Streptomyces coelicolor SCO2524 (Uncharacterized protein)

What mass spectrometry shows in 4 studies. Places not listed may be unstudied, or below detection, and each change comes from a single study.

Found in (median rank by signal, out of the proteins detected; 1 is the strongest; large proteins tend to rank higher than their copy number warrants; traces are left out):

* cultured cells	rank 600 of 1900 (4 studies, 220 to 950)

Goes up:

* mycelium of Streptomyces coelicolor M1152 from batch fermentations | 65 h vs 33 h after inoculation (after vs before phosphate depletion) | 1.6x (n=3)

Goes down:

* Streptomyces coelicolor colonies grown on SFM agar | strain 2H1A vs wild type | 2.1x (n=3)
* Streptomyces coelicolor colonies grown on SFM agar | strain 2H1I vs wild type | 3.8x (n=3)
* Streptomyces coelicolor colonies grown on SFM agar | strain 8H1B vs wild type | 1.8x (n=3)
* Streptomyces coelicolor colonies grown on SFM agar | strain 9H1A vs wild type | 4x (n=3)
* Streptomyces coelicolor colonies grown on SFM agar | strain 9H1B vs wild type | 2x (n=3)